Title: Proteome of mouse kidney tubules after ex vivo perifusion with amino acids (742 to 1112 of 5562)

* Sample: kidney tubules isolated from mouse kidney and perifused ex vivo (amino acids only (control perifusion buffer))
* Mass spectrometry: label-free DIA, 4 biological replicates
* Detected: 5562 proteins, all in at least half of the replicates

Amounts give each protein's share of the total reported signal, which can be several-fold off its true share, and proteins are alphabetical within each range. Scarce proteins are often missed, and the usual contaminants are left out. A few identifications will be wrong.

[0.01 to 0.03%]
* Aacs (Acetoacetyl-CoA synthetase) [Q9D2R0]
* Abcg2 (Broad substrate specificity ATP-binding cassette transporter ABCG2) [Q7TMS5]
* Acad10 (Acyl-CoA dehydrogenase family member 10) [Q8K370]
* Acbd5 (Acyl-CoA-binding domain-containing protein 5) [Q5XG73]
* Acly (ATP-citrate synthase) [Q91V92]
* Acot8 (Acyl-coenzyme A thioesterase 8) [P58137]
* Acox2 (Peroxisomal acyl-coenzyme A oxidase 2) [Q9QXD1]
* Acp6 (Lysophosphatidic acid phosphatase type 6) [Q8BP40]
* Acss2 (Acetyl-coenzyme A synthetase, cytoplasmic) [Q9QXG4]
* Add3 (Gamma-adducin) [Q9QYB5]
* Adhfe1 (Hydroxyacid-oxoacid transhydrogenase, mitochondrial) [Q8R0N6]
* Adss2 (Adenylosuccinate synthetase isozyme 2) [P46664]
* Agpat3 (1-acyl-sn-glycerol-3-phosphate acyltransferase gamma) [Q9D517]
* Akr1b10 (Aldo-keto reductase family 1, member B10) [G5E895]
* Akr1e2 (1,5-anhydro-D-fructose reductase) [Q9DCT1]
* Akr7a2 (Aflatoxin B1 aldehyde reductase member 2) [Q8CG76]
* Alad (Delta-aminolevulinic acid dehydratase) [P10518]
* Alb (Albumin) [P07724]
* Amn (Protein amnionless) [Q99JB7]
* Amt (Aminomethyltransferase, mitochondrial) [Q8CFA2]
* Anks4b (Ankyrin repeat and SAM domain-containing protein 4B) [Q8K3X6]
* Anp32a (Acidic leucine-rich nuclear phosphoprotein 32 family member A) [O35381]
* Anxa4 (Annexin A4) [P97429]
* Anxa6 (Annexin A6) [P14824]
* Ap1b1 (AP-1 complex subunit beta-1) [O35643]
* Ap1g1 (AP-1 complex subunit gamma-1) [P22892]
* Arcn1 (Coatomer subunit delta) [Q5XJY5]
* Arf5 (ADP-ribosylation factor 5) [P84084]
* Arhgap1 (Rho GTPase-activating protein 1) [Q5FWK3]
* Arl8a (ADP-ribosylation factor-like protein 8A) [Q8VEH3]
* Arpc4 (Actin-related protein 2/3 complex subunit 4) [P59999]
* Arpc5 (Actin-related protein 2/3 complex subunit 5) [Q9CPW4]
* As3mt (Arsenite methyltransferase) [Q91WU5]
* Aspdh (Aspartate dehydrogenase domain-containing protein) [Q9DCQ2]
* Atp2b1 (Plasma membrane calcium-transporting ATPase 1) [G5E829]
* Atp6v1f (V-type proton ATPase subunit F) [Q9D1K2]
* Bckdhb (2-oxoisovalerate dehydrogenase subunit beta, mitochondrial) [Q6P3A8]
* Bcl2l13 (Bcl-2-like protein 13) [P59017]
* Becn1 (Beclin-1) [O88597]
* Blmh (Bleomycin hydrolase) [Q8R016]
* C2cd2l (Phospholipid transfer protein C2CD2L) [Q80X80]
* Ca3 (Carbonic anhydrase 3) [P16015]
* Cap1 (Adenylyl cyclase-associated protein 1) [P40124]
* Capza2 (F-actin-capping protein subunit alpha-2) [P47754]
* Cbr4 (3-oxoacyl-[acyl-carrier-protein] reductase) [Q91VT4]
* Cct2 (T-complex protein 1 subunit beta) [P80314]
* Cct4 (T-complex protein 1 subunit delta) [P80315]
* Cct6a (T-complex protein 1 subunit zeta) [P80317]
* Cct7 (T-complex protein 1 subunit eta) [P80313]
* Cct8 (T-complex protein 1 subunit theta) [P42932]
* Cd9 (CD9 antigen) [P40240]
* Cdc42 (Cell division control protein 42 homolog) [P60766]
* Cenpv (Centromere protein V) [Q9CXS4]
* Cfl1 (Cofilin-1) [P18760]
* Cgnl1 (Cingulin-like protein 1) [Q6AW69]
* Cgref1 (Cell growth regulator with EF hand domain protein 1) [Q8R1U2]
* Chchd6 (MICOS complex subunit Mic25) [Q91VN4]
* Chil3 (Chitinase-like protein 3) [O35744]
* Chmp1a (Charged multivesicular body protein 1a) [Q921W0]
* Cisd2 (CDGSH iron-sulfur domain-containing protein 2) [Q9CQB5]
* Clint1 (Clathrin interactor 1) [Q99KN9]
* Clpp (ATP-dependent Clp protease proteolytic subunit, mitochondrial) [O88696]
* Cnn3 (Calponin-3) [Q9DAW9]
* Cnpy2 (Protein canopy homolog 2) [Q9QXT0]
* Coa3 (Cytochrome c oxidase assembly factor 3 homolog, mitochondrial) [Q9D2R6]
* Cobll1 (Cordon-bleu protein-like 1) [Q3UMF0]
* Col1a1 (Collagen alpha-1(I) chain) [P11087]
* Col4a4 (Collagen alpha-4(IV) chain) [Q9QZR9]
* Col6a1 (Collagen alpha-1(VI) chain) [Q04857]
* Copg1 (Coatomer subunit gamma-1) [Q9QZE5]
* Coq10a (Coenzyme Q10A) [A0A1W2P7J1]
* Coq4 (Ubiquinone biosynthesis protein COQ4 homolog, mitochondrial) [Q8BGB8]
* Coq8a (Atypical kinase COQ8A, mitochondrial) [Q60936]
* Cox20 (Cytochrome c oxidase assembly protein COX20, mitochondrial) [Q9D7J4]
* Cpox (Oxygen-dependent coproporphyrinogen-III oxidase, mitochondrial) [P36552]
* Cpt1b (Carnitine O-palmitoyltransferase 1, muscle isoform) [Q924X2]
* Csad (Cysteine sulfinic acid decarboxylase) [Q9DBE0]
* Csde1 (Cold shock domain-containing protein E1) [Q91W50]
* Ctnna1 (Catenin alpha-1) [P26231]
* Ctnnd1 (Catenin delta-1) [P30999]
* Ctsh (Pro-cathepsin H) [P49935]
* Cttn (Src substrate cortactin) [Q60598]
* Dars1 (Aspartate--tRNA ligase, cytoplasmic) [Q922B2]
* Ddx3x (ATP-dependent RNA helicase DDX3X) [Q62167]
* Dhtkd1 (2-oxoadipate dehydrogenase complex component E1) [A2ATU0]
* Dlg1 (Disks large homolog 1) [Q811D0]
* Dmgdh (Dimethylglycine dehydrogenase, mitochondrial) [Q9DBT9]
* Dmtn (Dematin) [Q9WV69]
* Dnaja2 (DnaJ homolog subfamily A member 2) [Q9QYJ0]
* Dnajc11 (DnaJ homolog subfamily C member 11) [Q5U458]
* Dnajc13 (DnaJ heat shock protein family (Hsp40) member C13) [D4AFX7]
* Dnm1l (Dynamin-1-like protein) [Q8K1M6]
* Dnm2 (Dynamin-2) [P39054]
* Dpep1 (Dipeptidase 1) [P31428]
* Dpp7 (Dipeptidyl peptidase 2) [Q9ET22]
* Dync1li1 (Cytoplasmic dynein 1 light intermediate chain 1) [Q8R1Q8]
* Dynll2 (Dynein light chain 2, cytoplasmic) [Q9D0M5]
* Echdc3 (Enoyl-CoA hydratase domain-containing protein 3, mitochondrial) [Q9D7J9]
* Ecsit (Evolutionarily conserved signaling intermediate in Toll pathway, mitochondrial) [Q9QZH6]
* Eef1b (Elongation factor 1-beta) [O70251]
* Eef1d (Elongation factor 1-delta) [P57776]
* Ehd3 (EH domain-containing protein 3) [Q9QXY6]
* Eif2s1 (Eukaryotic translation initiation factor 2 subunit 1) [Q6ZWX6]
* Eif3a (Eukaryotic translation initiation factor 3 subunit A) [P23116]
* Eif3l (Eukaryotic translation initiation factor 3 subunit L) [Q8QZY1]
* Eif4g1 (Eukaryotic translation initiation factor 4 gamma 1) [Q6NZJ6]
* Elavl1 (ELAV-like protein 1) [P70372]
* Emc1 (ER membrane protein complex subunit 1) [Q8C7X2]
* Emc2 (ER membrane protein complex subunit 2) [Q9CRD2]
* Epb41l3 (Band 4.1-like protein 3) [Q9WV92]
* Eps15l1 (Epidermal growth factor receptor substrate 15-like 1) [Q60902]
* Erh (Enhancer of rudimentary homolog) [P84089]
* Erp44 (Endoplasmic reticulum resident protein 44) [Q9D1Q6]
* F11r (Junctional adhesion molecule A) [O88792]
* Fam136a (Protein FAM136A) [Q9CR98]
* Fam210a (Protein FAM210A) [Q8BGY7]
* Farsa (Phenylalanine--tRNA ligase alpha subunit) [Q8C0C7]
* Fbll1 (RNA 2'-O-methyltransferase FBLL1) [Q80WS3]
* Fbxo4 (F-box only protein 4) [Q8CHQ0]
* Fermt2 (Fermitin family homolog 2) [Q8CIB5]
* Fkbp1a (Peptidyl-prolyl cis-trans isomerase FKBP1A) [P26883]
* Fkbp2 (Peptidyl-prolyl cis-trans isomerase FKBP2) [P45878]
* Fkbp4 (Peptidyl-prolyl cis-trans isomerase FKBP4) [P30416]
* Fkbp5 (Peptidyl-prolyl cis-trans isomerase FKBP5) [Q64378]
* Fkbp8 (Peptidyl-prolyl cis-trans isomerase FKBP8) [O35465]
* Flna (Filamin-A) [Q8BTM8]
* Fmo2 (Dimethylaniline monooxygenase [N-oxide-forming] 2) [Q8K2I3]
* Fus (RNA-binding protein FUS) [P56959]
* Galm (Galactose mutarotase) [Q8K157]
* Gcnt1 (Beta-1,3-galactosyl-O-glycosyl-glycoprotein beta-1,6-N-acetylglucosaminyltransferase) [Q09324]
* Gdi2 (Rab GDP dissociation inhibitor beta) [Q61598]
* Gfm2 (Ribosome-releasing factor 2, mitochondrial) [Q8R2Q4]
* Ggct (Gamma-glutamylcyclotransferase) [Q9D7X8]
* Ghitm (Growth hormone-inducible transmembrane protein) [Q91VC9]
* Glb1 (Beta-galactosidase) [P23780]
* Glg1 (Golgi apparatus protein 1) [Q61543]
* Glod4 (Glyoxalase domain-containing protein 4) [Q9CPV4]
* Glyctk (Glycerate kinase) [Q8QZY2]
* Gm11992 (Uncharacterized protein C7orf57 homolog) [Q5SS90]
* Gmfb (Glia maturation factor beta) [Q9CQI3]
* Gnas (Guanine nucleotide-binding protein G(s) subunit alpha isoforms XLas) [Q6R0H7]
* Gns (N-acetylglucosamine-6-sulfatase) [Q8BFR4]
* Gpd2 (Glycerol-3-phosphate dehydrogenase, mitochondrial) [Q64521]
* Gphn (Gephyrin) [Q8BUV3]
* Gprc5c (G-protein coupled receptor family C group 5 member C) [Q8K3J9]
* Gpx4 (Phospholipid hydroperoxide glutathione peroxidase GPX4) [O70325]
* Gspt1 (Eukaryotic peptide chain release factor GTP-binding subunit ERF3A) [Q8R050]
* Gsta4 (Glutathione S-transferase A4) [P24472]
* Gstm5 (Glutathione S-transferase Mu 5) [P48774]
* Gsto1 (Glutathione S-transferase omega-1) [O09131]
* Gstt1 (Glutathione S-transferase theta-1) [Q64471]
* Gstt2 (Glutathione S-transferase theta-2) [Q61133]
* H6pd (GDH/6PGL endoplasmic bifunctional protein) [Q8CFX1]
* Haao (3-hydroxyanthranilate 3,4-dioxygenase) [Q78JT3]
* Hacd2 (Very-long-chain (3R)-3-hydroxyacyl-CoA dehydratase 2) [Q9D3B1]
* Hacd3 (Very-long-chain (3R)-3-hydroxyacyl-CoA dehydratase 3) [Q8K2C9]
* Hao2 (2-Hydroxyacid oxidase 2) [Q9NYQ2]
* Hm13 (Signal peptide peptidase) [Q9D8V0]
* Hmgb1 (High mobility group protein B1) [P63158]
* Hmgb2 (High mobility group protein B2) [P30681]
* Hmgcs1 (Hydroxymethylglutaryl-CoA synthase, cytoplasmic) [Q8JZK9]
* Hmgcs2 (Hydroxymethylglutaryl-CoA synthase, mitochondrial) [P54869]
* Hnrnpa1 (Heterogeneous nuclear ribonucleoprotein A1) [P49312]
* Hnrnpc (Heterogeneous nuclear ribonucleoproteins C1/C2) [Q9Z204]
* Hnrnpd (Heterogeneous nuclear ribonucleoprotein D0) [Q60668]
* Hnrnpf (Heterogeneous nuclear ribonucleoprotein F) [Q9Z2X1]
* Hnrnph2 (Heterogeneous nuclear ribonucleoprotein H2) [P70333]
* Hnrnpl (Heterogeneous nuclear ribonucleoprotein L) [Q8R081]
* Hnrnpr (Heterogeneous nuclear ribonucleoprotein R) [Q8VHM5]
* Hnrnpul2 (Heterogeneous nuclear ribonucleoprotein U-like protein 2) [Q00PI9]
* Hp1bp3 (Heterochromatin protein 1-binding protein 3) [Q3TEA8]
* Hsd17b12 (Very-long-chain 3-oxoacyl-CoA reductase) [O70503]
* Hsd3b3 (3 beta-hydroxysteroid dehydrogenase/Delta 5-->4-isomerase type 3) [P26150]
* Hsd3b4 (NADPH-dependent 3-keto-steroid reductase Hsd3b4) [Q61767]
* Hspa4 (Heat shock 70 kDa protein 4) [Q61316]
* Ilk (Scaffold protein ILK) [O55222]
* Impa1 (Inositol monophosphatase 1) [O55023]
* Iqgap2 (Ras GTPase-activating-like protein IQGAP2) [Q3UQ44]
* Iscu (Iron-sulfur cluster assembly enzyme ISCU) [Q9D7P6]
* Isoc1 (Isochorismatase domain-containing protein 1) [Q91V64]
* Isoc2a (Isochorismatase domain-containing protein 2A) [P85094]
* Itga6 (Integrin alpha-6) [Q61739]
* Kgd4 (Alpha-ketoglutarate dehydrogenase component 4) [Q9CQX8]
* Khdrbs1 (KH domain-containing, RNA-binding, signal transduction-associated protein 1) [Q60749]
* Kif3b (Kinesin-like protein KIF3B) [Q61771]
* Kif5b (Kinesin-1 heavy chain) [Q61768]
* Lad1 (Ladinin-1) [P57016]
* Lars2 (Probable leucine--tRNA ligase, mitochondrial) [Q8VDC0]
* Lbr (Delta(14)-sterol reductase LBR) [Q3U9G9]
* Ldah (Lipid droplet-associated hydrolase) [Q8BVA5]
* Letm1 (Mitochondrial proton/calcium exchanger protein) [Q9Z2I0]
* Lipa (Lysosomal acid lipase/cholesteryl ester hydrolase) [Q9Z0M5]
* Lmo7 (LIM domain only 7) [A0AAQ4VMW3]
* Lpp (Lipoma-preferred partner homolog) [Q8BFW7]
* Lrba (Lipopolysaccharide-responsive and beige-like anchor protein) [Q9ESE1]
* Lta4h (Leukotriene A-4 hydrolase) [P24527]
* Lyplal1 (Lysophospholipase-like protein 1) [Q3UFF7]
* Magoh (Protein mago nashi homolog) [P61327]
* Mbnl2/Mbnl1 (Muscleblind-like protein 2) [Q8C181]
* Mcur1 (Mitochondrial calcium uniporter regulator 1) [Q9CXD6]
* Mecr (Enoyl-[acyl-carrier-protein] reductase, mitochondrial) [Q9DCS3]
* Micos10 (MICOS complex subunit Mic10) [Q7TNS2]
* Mien1 (Migration and invasion enhancer 1) [Q9CQ86]
* Mmaa (Methylmalonic aciduria type A homolog, mitochondrial) [Q8C7H1]
* Mrpl11 (Large ribosomal subunit protein uL11m) [Q9CQF0]
* Mrpl24 (Large ribosomal subunit protein uL24m) [Q9CQ06]
* Mrpl28 (Large ribosomal subunit protein bL28m) [Q9D1B9]
* Mrpl45 (Large ribosomal subunit protein mL45) [Q9D0Q7]
* Mrpl9 (Large ribosomal subunit protein bL9m) [Q99N94]
* Mrps26 (Small ribosomal subunit protein mS26) [Q80ZS3]
* Mrps7 (Small ribosomal subunit protein uS7m) [Q80X85]
* Msn (Moesin) [P26041]
* Msrb2 (Methionine-R-sulfoxide reductase B2, mitochondrial) [Q78J03]
* Mtch1 (Mitochondrial carrier homolog 1) [Q791T5]
* Mtdh (Protein LYRIC) [Q80WJ7]
* Myh14 (Myosin-14) [Q6URW6]
* Myo1c (Unconventional myosin-Ic) [Q9WTI7]
* Myo1d (Unconventional myosin-Id) [Q5SYD0]
* Nadk2 (NAD kinase 2, mitochondrial) [Q8C5H8]
* Nampt (Nicotinamide phosphoribosyltransferase) [Q99KQ4]
* Napa (Alpha-soluble NSF attachment protein) [Q9DB05]
* Nat8 (N-acetyltransferase 8) [Q9JIY7]
* Ndufb9 (NADH dehydrogenase [ubiquinone] 1 beta subcomplex subunit 9) [Q9CQJ8]
* Ndufs6 (NADH dehydrogenase [ubiquinone] iron-sulfur protein 6, mitochondrial) [P52503]
* Ndufv2 (NADH dehydrogenase [ubiquinone] flavoprotein 2, mitochondrial) [Q9D6J6]
* Nherf2 (Na(+)/H(+) exchange regulatory cofactor NHE-RF2) [Q9JHL1]
* Nid1 (Nidogen-1) [P10493]
* Nid2 (Nidogen-2) [O88322]
* Nit1 (Deaminated glutathione amidase) [Q8VDK1]
* Nomo1 (BOS complex subunit NOMO1) [Q6GQT9]
* Npepps (Puromycin-sensitive aminopeptidase) [Q11011]
* Npl (N-acetylneuraminate lyase) [Q9DCJ9]
* Nptn (Neuroplastin) [P97300]
* Nras (GTPase NRas) [P08556]
* Nsfl1c (NSFL1 cofactor p47) [Q9CZ44]
* Nt5c3a (Cytosolic 5'-nucleotidase 3A) [Q9D020]
* Nucks1 (Nuclear ubiquitous casein and cyclin-dependent kinase substrate 1) [Q80XU3]
* Nudc (Nuclear migration protein nudC) [O35685]
* Ociad1 (OCIA domain-containing protein 1) [Q9CRD0]
* Oxa1l (Mitochondrial inner membrane protein OXA1L) [Q8BGA9]
* Pabpc1 (Polyadenylate-binding protein 1) [P29341]
* Pafah1b1 (Platelet-activating factor acetylhydrolase IB subunit beta) [P63005]
* Pakap (PALM2-AKAP2 fusion protein) [O54931]
* Palm (Paralemmin-1) [Q9Z0P4]
* Pam16 (Mitochondrial import inner membrane translocase subunit TIM16) [Q9CQV1]
* Papss2 (Bifunctional 3'-phosphoadenosine 5'-phosphosulfate synthase 2) [O88428]
* Pbld1 (Phenazine biosynthesis-like domain-containing protein 1) [Q9DCG6]
* Pcbd2 (Pterin-4-alpha-carbinolamine dehydratase 2) [Q9CZL5]
* Pdcd6ip (Programmed cell death 6-interacting protein) [Q9WU78]
* Pdk3 ([Pyruvate dehydrogenase (acetyl-transferring)] kinase isozyme 3, mitochondrial) [Q922H2]
* Pex11a (Peroxisomal membrane protein 11A) [Q9Z211]
* Pgam1 (Phosphoglycerate mutase 1) [Q9DBJ1]
* Pgd (6-phosphogluconate dehydrogenase, decarboxylating) [Q9DCD0]
* Pgls (6-phosphogluconolactonase) [Q9CQ60]
* Pi4ka (Phosphatidylinositol 4-kinase alpha) [E9Q3L2]
* Pip4k2c (Phosphatidylinositol 5-phosphate 4-kinase type-2 gamma) [Q91XU3]
* Pitrm1 (Presequence protease, mitochondrial) [Q8K411]
* Plekha6 (Pleckstrin homology domain-containing family A member 6) [Q7TQG1]
* Plpbp (Pyridoxal phosphate homeostasis protein) [Q9Z2Y8]
* Pls1 (Plastin-1) [Q3V0K9]
* Pm20d1 (N-fatty-acyl-amino acid synthase/hydrolase PM20D1) [Q8C165]
* Pmpca (Mitochondrial-processing peptidase subunit alpha) [Q9DC61]
* Pnp (Purine nucleoside phosphorylase) [P23492]
* Podxl (Podocalyxin) [Q9R0M4]
* Ppp1cb (Serine/threonine-protein phosphatase PP1-beta catalytic subunit) [P62141]
* Prpf19 (Pre-mRNA-processing factor 19) [Q99KP6]
* Psma1 (Proteasome subunit alpha type-1) [Q9R1P4]
* Psma5 (Proteasome subunit alpha type-5) [Q9Z2U1]
* Psma7 (Proteasome subunit alpha type-7) [Q9Z2U0]
* Psmb6 (Proteasome subunit beta type-6) [Q60692]
* Psmb7 (Proteasome subunit beta type-7) [P70195]
* Psmc1 (26S proteasome regulatory subunit 4) [P62192]
* Psmc2 (26S proteasome regulatory subunit 7) [P46471]
* Psmc5 (26S proteasome regulatory subunit 8) [P62196]
* Psmd11 (26S proteasome non-ATPase regulatory subunit 11) [Q8BG32]
* Psmd13 (26S proteasome non-ATPase regulatory subunit 13) [Q9WVJ2]
* Psmd2 (26S proteasome non-ATPase regulatory subunit 2) [Q8VDM4]
* Psmd6 (26S proteasome non-ATPase regulatory subunit 6) [Q99JI4]
* Psmd7 (26S proteasome non-ATPase regulatory subunit 7) [P26516]
* Ptbp1 (Polypyrimidine tract-binding protein 1) [P17225]
* Ptges2 (Prostaglandin E synthase 2) [Q8BWM0]
* Ptgr2 (Prostaglandin reductase 2) [Q8VDQ1]
* Pxmp2 (Peroxisomal membrane protein 2) [P42925]
* Pxn (Paxillin) [Q8VI36]
* Q8VE95 (UPF0598 protein C8orf82 homolog)
* Rab11fip5 (Rab11 family-interacting protein 5) [Q8R361]
* Rab18 (Ras-related protein Rab-18) [P35293]
* Rab5b (Ras-related protein Rab-5B) [P61021]
* Rack1 (Small ribosomal subunit protein RACK1) [P68040]
* Rad23b (UV excision repair protein RAD23 homolog B) [P54728]
* Rbmx (RNA-binding motif protein, X chromosome) [Q9WV02]
* Rbpms2 (RNA-binding protein with multiple splicing 2) [Q8VC52]
* Rdh16 (Retinol dehydrogenase 16) [O54909]
* Rer1 (Protein RER1) [Q9CQU3]
* Rmdn1 (Regulator of microtubule dynamics protein 1) [Q9DCV4]
* Rmdn3 (Regulator of microtubule dynamics protein 3) [Q3UJU9]
* Rpl18a (Large ribosomal subunit protein eL20) [P62717]
* Rpl24 (Large ribosomal subunit protein eL24) [Q8BP67]
* Rpl26 (Large ribosomal subunit protein uL24) [P61255]
* Rpl27 (Large ribosomal subunit protein eL27) [P61358]
* Rpl34 (Large ribosomal subunit protein eL34) [Q9D1R9]
* Rpl38 (Large ribosomal subunit protein eL38) [Q9JJI8]
* Rpl7 (Large ribosomal subunit protein uL30) [P14148]
* Rps12 (Small ribosomal subunit protein eS12) [P63323]
* Rps27l (Small ribosomal subunit protein eS27-like) [Q6ZWY3]
* Rrbp1 (Ribosome-binding protein 1) [Q99PL5]
* Rtcb (RNA-splicing ligase RtcB homolog) [Q99LF4]
* Rtn4ip1 (NAD(P)H oxidoreductase RTN4IP1, mitochondrial) [Q924D0]
* RTRAF (RNA transcription, translation and transport factor protein) [Q9CQE8]
* Sars1 (Serine--tRNA ligase, cytoplasmic) [P26638]
* Scly (Selenocysteine lyase) [Q9JLI6]
* Sec22b (Vesicle-trafficking protein SEC22b) [O08547]
* Sec24a (Protein transport protein Sec24A) [Q3U2P1]
* Sec61a1 (Protein transport protein Sec61 subunit alpha isoform 1) [P61620]
* Sf3b1 (Splicing factor 3B subunit 1) [Q99NB9]
* Skp1 (S-phase kinase-associated protein 1) [Q9WTX5]
* Slc12a1 (Solute carrier family 12 member 1) [P55014]
* Slc12a7 (Solute carrier family 12 member 7) [Q9WVL3]
* Slc17a3 (Solute carrier family 17 (sodium phosphate), member 3) [G3UWD9]
* Slc22a12 (Solute carrier family 22 member 12) [Q8CFZ5]
* Slc25a21 (Mitochondrial 2-oxodicarboxylate carrier) [Q8BZ09]
* Slc25a22 (Mitochondrial glutamate carrier 1) [Q9D6M3]
* Slc25a36 (Solute carrier family 25 member 36) [Q922G0]
* Slc25a42 (Mitochondrial coenzyme A transporter SLC25A42) [Q8R0Y8]
* Slc25a45 (Solute carrier family 25 member 45) [Q8CFJ7]
* Slc26a1 (Sulfate anion transporter 1) [P58735]
* Slc6a19 (Sodium-dependent neutral amino acid transporter B(0)AT1) [Q9D687]
* Slc7a8 (Large neutral amino acids transporter small subunit 2) [Q9QXW9]
* Snap23 (Synaptosomal-associated protein 23) [O09044]
* Snrnp70 (U1 small nuclear ribonucleoprotein 70 kDa) [Q62376]
* Snrpd2 (Small nuclear ribonucleoprotein Sm D2) [P62317]
* Snx1 (Sorting nexin-1) [Q9WV80]
* Spta1 (Spectrin alpha chain, erythrocytic 1) [P08032]
* Srrt (Serrate RNA effector molecule homolog) [Q99MR6]
* Ssb (Lupus La protein homolog) [P32067]
* Ssr1 (Translocon-associated protein subunit alpha) [Q9CY50]
* Stt3a (Dolichyl-diphosphooligosaccharide--protein glycosyltransferase subunit STT3A) [P46978]
* Stx7 (Syntaxin-7) [O70439]
* Sult1c2 (Sulfotransferase 1C2) [Q9D939]
* Surf6 (Surfeit locus protein 6) [P70279]
* Sypl1 (Synaptophysin-like protein 1) [O09117]
* Taco1 (Translational activator of cytochrome c oxidase 1) [Q8K0Z7]
* Them4 (Acyl-coenzyme A thioesterase THEM4) [Q3UUI3]
* Timm10 (Mitochondrial import inner membrane translocase subunit Tim10) [P62073]
* Tmed10 (Transmembrane emp24 domain-containing protein 10) [Q9D1D4]
* Tmed4 (Transmembrane emp24 domain-containing protein 4) [Q8R1V4]
* Tmed9 (Transmembrane emp24 domain-containing protein 9) [Q99KF1]
* Tmem19 (Transmembrane protein 19) [Q91W52]
* Tmem33 (Transmembrane protein 33) [Q9CR67]
* Tmod3 (Tropomodulin-3) [Q9JHJ0]
* Tmpo (Lamina-associated polypeptide 2, isoforms alpha/zeta) [Q61033]
* Tmt1b (Thiol S-methyltransferase TMT1B) [Q9DD20]
* Tmx1 (Thioredoxin-related transmembrane protein 1) [Q8VBT0]
* Tpm1 (Tropomyosin alpha-1 chain) [P58771]
* Tpm4 (Tropomyosin alpha-4 chain) [Q6IRU2]
* Tspan8 (Tetraspanin-8) [Q8R3G9]
* Ttr (Transthyretin) [P07309]
* Twf1 (Twinfilin-1) [Q91YR1]
* Txndc12 (Thioredoxin domain-containing protein 12) [Q9CQU0]
* Txndc17 (Thioredoxin domain-containing protein 17) [Q9CQM5]
* Txnl1 (Thioredoxin-like protein 1) [Q8CDN6]
* Txnrd1 (Thioredoxin reductase 1, cytoplasmic) [Q9JMH6]
* Uap1l1 (UDP-N-acetylhexosamine pyrophosphorylase-like protein 1) [Q3TW96]
* Ube2l3 (Ubiquitin-conjugating enzyme E2 L3) [P68037]
* Ugdh (UDP-glucose 6-dehydrogenase) [O70475]
* Ugp2 (UTP--glucose-1-phosphate uridylyltransferase) [Q91ZJ5]
* Vapa (Vesicle-associated membrane protein-associated protein A) [Q9WV55]
* Vapb (Vesicle-associated membrane protein-associated protein B) [Q9QY76]
* Vps29 (Vacuolar protein sorting-associated protein 29) [Q9QZ88]
* Vps35 (Vacuolar protein sorting-associated protein 35) [Q9EQH3]
* Ybx1 (Y-box-binding protein 1) [P62960]